## Felis catus PSMD3 PCI domain-containing protein

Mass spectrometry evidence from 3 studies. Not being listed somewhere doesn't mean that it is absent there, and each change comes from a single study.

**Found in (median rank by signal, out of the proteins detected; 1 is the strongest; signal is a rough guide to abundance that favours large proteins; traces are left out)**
• renal cortex | rank 640 of 2600 (1 study)
• oocytes | rank 790 of 3200 (1 study)
• renal medulla | rank 920 of 2400 (1 study)
• skeletal muscle | rank 1200 of 2100 (1 study)